lplA Lipoate--protein ligase in Clostridioides difficile

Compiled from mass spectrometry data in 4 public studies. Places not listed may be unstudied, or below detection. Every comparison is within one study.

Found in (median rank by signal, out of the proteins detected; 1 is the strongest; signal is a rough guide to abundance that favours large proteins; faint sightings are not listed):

cultured cells (Clostridioides difficile with Agathobacter rectalis)	#530 of 1700 (1 study)
cultured cells	#560 of 1600 (3 studies, 420 to 750)

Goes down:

co-culture with Bifidobacterium longum (separated by transwell membrane, 10 h) vs monoculture [Clostridioides difficile ATCC 9689 cells grown in RCM medium in a transwell bottom chamber]: 4× (n=4)